**Tnik – non-specific serine/threonine protein kinase in Rattus norvegicus [A0A0G2K490]**

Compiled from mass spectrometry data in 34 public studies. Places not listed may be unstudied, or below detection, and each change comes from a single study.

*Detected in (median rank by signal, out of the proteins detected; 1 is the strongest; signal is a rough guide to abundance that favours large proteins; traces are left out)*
INS-1E cells | no. 1000 of 10000 (1 study)
cortical neurons | no. 890 of 4700 (1 study)
cerebellum molecular layer | no. 1200 of 5100 (1 study)
medial amygdala | no. 1200 of 4500 (1 study)
spinal cord | no. 1500 of 6700 (2 studies, 1400 to 1500)
neocortex | no. 1100 of 3300 (1 study)
cerebellar white matter | no. 1400 of 4900 (1 study)
medial prefrontal cortex | no. 1400 of 4500 (1 study)
frontal cortex | no. 1600 of 5800 (2 studies)
hippocampus | no. 1600 of 4800 (7 studies, 940 to 2000)
nucleus accumbens | no. 2000 of 5900 (2 studies, 1600 to 2300)
cerebral cortex | no. 1900 of 3900 (1 study)
brain | no. 2000 of 3600 (4 studies, 1600 to 2200)
left ventricle | no. 2500 of 5400 (1 study)
heart | no. 2700 of 6400 (3 studies, 1100 to 3500)
right ventricle | no. 2500 of 5300 (1 study)
oligodendrocyte precursor cells | no. 2100 of 3400 (1 study)
neurointermediate lobe of pituitary | no. 3400 of 7000 (1 study)
left atrium | no. 3100 of 5600 (1 study)
bone marrow mesenchymal stromal cells | no. 3600 of 7300 (1 study)
right atrium | no. 3200 of 5700 (1 study)
lung | no. 3700 of 7600 (2 studies, 2500 to 4900)
testis | no. 3300 of 5600 (1 study)
INS-1 cells | no. 3300 of 5000 (1 study)
trigeminal ganglion | no. 3300 of 4800 (1 study)

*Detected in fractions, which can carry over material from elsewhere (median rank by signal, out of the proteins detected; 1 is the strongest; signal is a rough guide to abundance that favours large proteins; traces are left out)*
hippocampus, synaptoneurosomes | no. 320 of 3800 (1 study)
INS-1E cells, cytoplasm | no. 620 of 6800 (1 study)
INS-1E cells, membranes | no. 1300 of 9300 (1 study)
frontal cortex, synaptosomes | no. 1500 of 6700 (1 study)
INS-1E cells, nucleus | no. 2000 of 9300 (1 study)

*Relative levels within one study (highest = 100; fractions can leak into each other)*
left ventricle 100, right ventricle 89, left atrium 55, right atrium 46
fractions of INS-1E cells: cytoplasm 100, whole 45, membranes 29, nucleus 20

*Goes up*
infraorbital nerve chronic constriction injury (day 7) vs sham [trigeminal ganglia of adult male Sprague-Dawley rats]: 1.9-fold (n=3)

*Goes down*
MCAO with 7 days reperfusion vs sham [right cerebral cortex of adult rats]: 1.7-fold (n=4)
MCAO with 14 days reperfusion vs sham [right cerebral cortex of adult rats]: 1.5-fold (n=4)

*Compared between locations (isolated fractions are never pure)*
synaptic vesicle fraction vs synaptosome fraction [Rattus norvegicus brain]: 2.6-fold lower (n=3)
cytoplasm vs total lysate [Rattus norvegicus INS-1E cells]: 1.7-fold higher (n=3)
membrane fraction vs total lysate [Rattus norvegicus INS-1E cells]: 1.8-fold lower (n=3)
nucleus vs total lysate [Rattus norvegicus INS-1E cells]: 2.3-fold lower (n=3)
left atrium vs left ventricle [heart tissue of rats]: 1.8-fold lower (n=3)
lung vs kidney [Rattus norvegicus]: 3.3-fold higher (n=4)
right atrium vs right ventricle [heart tissue of rats]: 1.8-fold lower (n=3)